Title: Homo sapiens TTC26 Intraflagellar transport protein 56 [B7Z2T3]

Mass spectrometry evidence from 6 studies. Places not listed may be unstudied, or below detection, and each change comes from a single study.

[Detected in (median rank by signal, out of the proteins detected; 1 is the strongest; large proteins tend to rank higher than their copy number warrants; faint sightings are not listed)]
- LM2 cells — rank 3400 of 7400 (1 study)
- K562 cells — rank 4900 of 8100 (1 study)
- NALM-6 cells — rank 4900 of 8100 (1 study)
- T-ALL cells — rank 4800 of 7500 (1 study)

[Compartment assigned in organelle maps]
- cytosol — NCI-H1975 cells, NCI-H2009 cells, NCI-H727 cells

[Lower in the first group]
- DMAG-17 (3 days) vs untreated, in proliferative early-passage human IMR90 lung fibroblasts: 1.8x (n=3)
- day 7 of differentiation vs day 0 iPSCs, in human Ff-I01 iPSCs differentiated into hepatocyte-like cells in 2D culture: 1.8x (n=3)
- day 11 of differentiation vs day 0 iPSCs, in human Ff-I01 iPSCs differentiated into hepatocyte-like cells in 2D culture: 2x (n=3)
- day 13 of differentiation vs day 0 iPSCs, in human Ff-I01 iPSCs differentiated into hepatocyte-like cells in 2D culture: 3.7x (n=3)
- day 17 of differentiation vs day 0 iPSCs, in human Ff-I01 iPSCs differentiated into hepatocyte-like cells in 2D culture: 12x (n=2)
- day 21 of differentiation vs day 0 iPSCs, in human Ff-I01 iPSCs differentiated into hepatocyte-like cells in 2D culture: 12x (n=3)